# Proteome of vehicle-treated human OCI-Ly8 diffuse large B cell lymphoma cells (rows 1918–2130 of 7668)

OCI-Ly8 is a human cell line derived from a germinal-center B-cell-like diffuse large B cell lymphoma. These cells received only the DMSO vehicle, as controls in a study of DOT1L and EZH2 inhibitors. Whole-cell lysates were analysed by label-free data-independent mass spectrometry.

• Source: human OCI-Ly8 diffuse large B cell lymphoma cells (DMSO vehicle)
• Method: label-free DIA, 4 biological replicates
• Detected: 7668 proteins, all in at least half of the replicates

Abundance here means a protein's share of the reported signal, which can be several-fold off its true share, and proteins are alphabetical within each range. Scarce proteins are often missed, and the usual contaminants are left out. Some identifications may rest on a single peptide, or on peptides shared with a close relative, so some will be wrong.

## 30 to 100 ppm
• ABR (Active breakpoint cluster region-related protein)
• ALG5 (Dolichyl-phosphate beta-glucosyltransferase)
• ALOX5AP (Arachidonate 5-lipoxygenase-activating protein)
• AMFR (E3 ubiquitin-protein ligase AMFR)
• ANXA11 (Annexin A11)
• AP1S1 (AP-1 complex subunit sigma-1A)
• AP3B1 (AP-3 complex subunit beta-1)
• AP3D1 (AP-3 complex subunit delta-1)
• APEH (Acylamino-acid-releasing enzyme)
• ARFGAP1 (ADP-ribosylation factor GTPase-activating protein 1)
• ARHGAP15 (Rho GTPase-activating protein 15)
• ARHGEF7/ARHGEF6 (Rho guanine nucleotide exchange factor 7)
• ATXN10 (Ataxin-10)
• BAZ2A (Bromodomain adjacent to zinc finger domain protein 2A)
• C3orf38 (Uncharacterized protein C3orf38)
• CAB39 (Calcium-binding protein 39)
• CBR3 (Carbonyl reductase [NADPH] 3)
• CBX1 (Chromobox protein homolog 1)
• CCDC22 (Coiled-coil domain-containing protein 22)
• CD63 (CD63 antigen)
• CDC123 (Translation initiation factor eIF2 assembly protein)
• CDK6 (Cyclin-dependent kinase 6)
• CEP55 (Centrosomal protein of 55 kDa)
• CERS2 (Ceramide synthase 2)
• CFAP20 (Cilia- and flagella-associated protein 20)
• CHMP7 (Charged multivesicular body protein 7)
• CMC1 (COX assembly mitochondrial protein homolog)
• COCH (Cochlin)
• COPG2 (Coatomer subunit gamma-2)
• COPS5 (COP9 signalosome complex subunit 5)
• COPZ1 (Coatomer subunit zeta-1)
• CORO7 (Coronin-7)
• CPSF3 (Cleavage and polyadenylation specificity factor subunit 3)
• CRK (Adapter molecule crk)
• CRYBG1 (Beta/gamma crystallin domain-containing protein 1)
• CSTF2 (Cleavage stimulation factor subunit 2)
• CTSD (Cathepsin D)
• CUL2 (Cullin-2)
• CUL4A (Cullin-4A)
• CYB561A3 (Lysosomal membrane ascorbate-dependent ferrireductase CYB561A3)
• CYB5B (Cytochrome b5 type B)
• CYBB (NADPH oxidase 2)
• DBI (Acyl-CoA-binding protein)
• DHX8 (ATP-dependent RNA helicase DHX8)
• DNAJC12 (DnaJ homolog subfamily C member 12)
• DNAJC5 (DnaJ homolog subfamily C member 5)
• DOCK8 (Dedicator of cytokinesis protein 8)
• EEA1 (Early endosome antigen 1)
• EIF1AD (Probable RNA-binding protein EIF1AD)
• EIF2B2 (Translation initiation factor eIF2B subunit beta)
• EMG1 (Ribosomal RNA small subunit methyltransferase NEP1)
• ENOPH1 (Enolase-phosphatase E1)
• ERGIC2 (Endoplasmic reticulum-Golgi intermediate compartment protein 2)
• EVL (Ena/VASP-like protein)
• FAF2 (FAS-associated factor 2)
• FAM120A (Constitutive coactivator of PPAR-gamma-like protein 1)
• FAM50A (Protein FAM50A)
• FDX1 (Adrenodoxin, mitochondrial)
• FKBP15 (FK506-binding protein 15)
• FLNB/FLNA/FLNC (Filamin-B)
• FRG1 (Protein FRG1)
• FTL (Ferritin light chain)
• GADD45GIP1 (Large ribosomal subunit protein mL64)
• GBE1 (1,4-alpha-glucan-branching enzyme)
• GFUS (GDP-L-fucose synthase)
• GPX1 (Glutathione peroxidase 1)
• GRAP/GRAPL (GRB2-related adapter protein)
• GRWD1 (Glutamate-rich WD repeat-containing protein 1)
• GTF2E1 (General transcription factor IIE subunit 1)
• HAUS7 (HAUS augmin-like complex subunit 7)
• HERC4 (Probable E3 ubiquitin-protein ligase HERC4)
• HP1BP3 (Heterochromatin protein 1-binding protein 3)
• HSD17B11 (Estradiol 17-beta-dehydrogenase 11)
• IRF3 (Interferon regulatory factor 3)
• ITGA4 (Integrin alpha-4)
• ITGB1 (Integrin beta-1)
• ITPA (Inosine triphosphate pyrophosphatase)
• IWS1 (Protein IWS1 homolog)
• KCNAB2 (Voltage-gated potassium channel subunit beta-2)
• KPNA4 (Importin subunit alpha-3)
• LRRC8C (Volume-regulated anion channel subunit LRRC8C)
• MAZ (Myc-associated zinc finger protein)
• MEPCE (7SK snRNA methylphosphate capping enzyme)
• MFF (Mitochondrial fission factor)
• MIX23 (Protein MIX23)
• MPST (3-mercaptopyruvate sulfurtransferase)
• MRPL17 (Large ribosomal subunit protein bL17m)
• MRPL2 (Large ribosomal subunit protein uL2m)
• MRPL3 (Large ribosomal subunit protein uL3m)
• MRPL30 (Large ribosomal subunit protein uL30m)
• MRPL37 (Large ribosomal subunit protein mL37)
• MRPL38 (Large ribosomal subunit protein mL38)
• MRPL43 (Large ribosomal subunit protein mL43)
• MRPL51 (Large ribosomal subunit protein mL51)
• MRPS12 (Small ribosomal subunit protein uS12m)
• MRPS14 (Small ribosomal subunit protein uS14m)
• MRPS16 (Small ribosomal subunit protein bS16m)
• MRPS23 (Small ribosomal subunit protein mS23)
• MRPS6 (Small ribosomal subunit protein bS6m)
• MRPS7 (Small ribosomal subunit protein uS7m)
• MRTO4 (mRNA turnover protein 4 homolog)
• MTOR (Serine/threonine-protein kinase mTOR)
• MVK (Mevalonate kinase)
• MVP (Major vault protein)
• MYH14 (Myosin-14)
• MYO18A (Unconventional myosin-XVIIIa)
• NAF1 (H/ACA ribonucleoprotein complex non-core subunit NAF1)
• NAPA (Alpha-soluble NSF attachment protein)
• NCOR2 (Nuclear receptor corepressor 2)
• NDUFA13 (NADH dehydrogenase [ubiquinone] 1 alpha subcomplex subunit 13)
• NDUFA2 (NADH dehydrogenase [ubiquinone] 1 alpha subcomplex subunit 2)
• NDUFA8 (NADH dehydrogenase [ubiquinone] 1 alpha subcomplex subunit 8)
• NDUFB4 (NADH dehydrogenase [ubiquinone] 1 beta subcomplex subunit 4)
• NDUFB7 (NADH dehydrogenase [ubiquinone] 1 beta subcomplex subunit 7)
• NEK9 (Serine/threonine-protein kinase Nek9)
• NELFCD (Negative elongation factor C/D)
• NEMF (Ribosome quality control complex subunit NEMF)
• NOC3L (Nucleolar complex protein 3 homolog)
• NOL7 (U3 small nucleolar RNA-associated protein NOL7)
• NOM1 (Nucleolar MIF4G domain-containing protein 1)
• NOP16 (Nucleolar protein 16)
• OAS2 (2'-5'-oligoadenylate synthase 2)
• OAT (Ornithine aminotransferase, mitochondrial)
• OCIAD2 (OCIA domain-containing protein 2)
• P3H1/P3H2 (Prolyl 3-hydroxylase 1)
• PCBD1 (Pterin-4-alpha-carbinolamine dehydratase)
• PCID2 (PCI domain-containing protein 2)
• PEX16 (Peroxisomal membrane protein PEX16)
• PHRF1/SCAF1 (PHD and RING finger domain-containing protein 1)
• PIN4 (Peptidyl-prolyl cis-trans isomerase NIMA-interacting 4)
• PML (Protein PML)
• PMM2 (Phosphomannomutase 2)
• PNPO (Pyridoxine-5'-phosphate oxidase)
• POLD2 (DNA polymerase delta subunit 2)
• POLDIP2 (Polymerase delta-interacting protein 2)
• POLRMT (DNA-directed RNA polymerase, mitochondrial)
• POR (NADPH--cytochrome P450 reductase)
• PPP1R12A (Protein phosphatase 1 regulatory subunit 12A)
• PPP1R7 (Protein phosphatase 1 regulatory subunit 7)
• PPP6R1 (Serine/threonine-protein phosphatase 6 regulatory subunit 1)
• PRMT3 (Protein arginine N-methyltransferase 3)
• PRRC1 (Protein PRRC1)
• PWP1 (Periodic tryptophan protein 1 homolog)
• RAB2B (Ras-related protein Rab-2B)
• RAB3GAP2 (Rab3 GTPase-activating protein non-catalytic subunit)
• RANBP3 (Ran-binding protein 3)
• RBM22 (Pre-mRNA-splicing factor RBM22)
• REXO4 (RNA exonuclease 4)
• RFC1 (Replication factor C subunit 1)
• RGS10 (Regulator of G-protein signaling 10)
• RIOX2 (Ribosomal oxygenase 2)
• RPS27L (Ribosomal protein eS27-like)
• RPS6KA3 (Ribosomal protein S6 kinase alpha-3)
• RRP15 (RRP15-like protein)
• RUFY1 (RUN and FYVE domain-containing protein 1)
• SCAMP3 (Secretory carrier-associated membrane protein 3)
• SCRN1 (Secernin-1)
• SDCBP (Syntenin-1)
• SEC23IP (SEC23-interacting protein)
• SERINC1 (Serine incorporator 1)
• SFT2D2 (Vesicle transport protein SFT2B)
• SH3GLB2/SH3GLB1 (Endophilin-B2)
• SIN3A (Paired amphipathic helix protein Sin3a)
• SKIC3 (Superkiller complex protein 3)
• SKIC8 (Superkiller complex protein 8)
• SLC25A10 (Mitochondrial dicarboxylate carrier)
• SLTM (SAFB-like transcription modulator)
• SMAD2 (Mothers against decapentaplegic homolog 2)
• SMARCB1 (SWI/SNF-related matrix-associated actin-dependent regulator of chromatin subfamily B member 1)
• SMU1 (WD40 repeat-containing protein SMU1)
• SNAP23 (Synaptosomal-associated protein 23)
• SNUPN (Snurportin-1)
• SNX1 (Sorting nexin-1)
• SPAG5 (Sperm-associated antigen 5)
• SRPK1/SRPK2 (SRSF protein kinase 1)
• SRSF4 (Serine/arginine-rich splicing factor 4)
• STAT3 (Signal transducer and activator of transcription 3)
• STK26 (Serine/threonine-protein kinase 26)
• SUPT6H (Transcription elongation factor SPT6)
• SYAP1 (Synapse-associated protein 1)
• THOC3 (THO complex subunit 3)
• THOC7 (THO complex subunit 7)
• TIGAR (Fructose-2,6-bisphosphatase TIGAR)
• TIMM50 (Mitochondrial import inner membrane translocase subunit TIM50)
• TMA16 (Translation machinery-associated protein 16)
• TMED5 (Transmembrane emp24 domain-containing protein 5)
• TMEM245 (Transmembrane protein 245)
• TMEM59 (Transmembrane protein 59)
• TOR1AIP2 (Torsin-1A-interacting protein 2)
• TRMT1L (tRNA (guanine(27)-N(2))-dimethyltransferase)
• TSNAX (Translin-associated protein X)
• TXLNA (Alpha-taxilin)
• TYK2 (Non-receptor tyrosine-protein kinase TYK2)
• UBE2G1 (Ubiquitin-conjugating enzyme E2 G1)
• UBE2O ((E3-independent) E2 ubiquitin-conjugating enzyme)
• UBE2Z (Ubiquitin-conjugating enzyme E2 Z)
• UBQLN2/UBQLN1 (Ubiquilin-2)
• UCHL3 (Ubiquitin carboxyl-terminal hydrolase isozyme L3)
• UQCRH/UQCRHL (Cytochrome b-c1 complex subunit 6, mitochondrial)
• USP10 (Ubiquitin carboxyl-terminal hydrolase 10)
• UTP3 (Something about silencing protein 10)
• VPS25 (Vacuolar protein-sorting-associated protein 25)
• VPS26A (Vacuolar protein sorting-associated protein 26A)
• VTA1 (Vacuolar protein sorting-associated protein VTA1 homolog)
• WAS (Actin nucleation-promoting factor WAS)
• WBP2 (WW domain-binding protein 2)
• YLPM1 (YLP motif-containing protein 1)
• ZBTB21 (Zinc finger and BTB domain-containing protein 21)
• ZC3H18 (Zinc finger CCCH domain-containing protein 18)
• ZGPAT (Zinc finger CCCH-type with G patch domain-containing protein)
• ZMPSTE24 (CAAX prenyl protease 1 homolog)
• ZNF598 (E3 ubiquitin-protein ligase ZNF598)
• ZNF638 (Zinc finger protein 638)